## gapdh.L, Glyceraldehyde-3-phosphate dehydrogenase in Xenopus laevis

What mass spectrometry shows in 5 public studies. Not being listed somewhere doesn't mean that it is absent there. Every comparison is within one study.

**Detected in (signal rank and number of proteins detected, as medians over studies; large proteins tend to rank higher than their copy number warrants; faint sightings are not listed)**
- animal cap blastomeres: #15 of 740 (1 study)
- blastomeres: #11 of 100 (1 study)
- D11 blastomere: #27 of 430 (1 study)
- oocytes: #130 of 5100 (1 study)

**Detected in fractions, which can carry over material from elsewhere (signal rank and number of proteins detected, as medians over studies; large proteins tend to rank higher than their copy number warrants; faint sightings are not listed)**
- D11 blastomere, aspirated subcellular portion: #7 of 1200 (1 study)
- egg extract, sucrose gradient fraction: #47 of 2000 (1 study)